5565298, Uncharacterized protein in Aedes aegypti

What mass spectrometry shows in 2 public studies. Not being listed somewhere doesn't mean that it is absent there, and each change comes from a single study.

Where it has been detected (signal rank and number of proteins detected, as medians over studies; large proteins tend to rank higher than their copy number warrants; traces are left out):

- Aag-2 cells (Aedes aegypti with Chikungunya virus); no. 240 of 1300 (1 study)
- Aag-2 cells; no. 260 of 1400 (1 study)
- testis (Aedes aegypti with Wolbachia pipientis); no. 690 of 2400 (1 study)

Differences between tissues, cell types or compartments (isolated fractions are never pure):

- early embryo vs testis, in Aedes aegypti: quantified only in testis (n=3)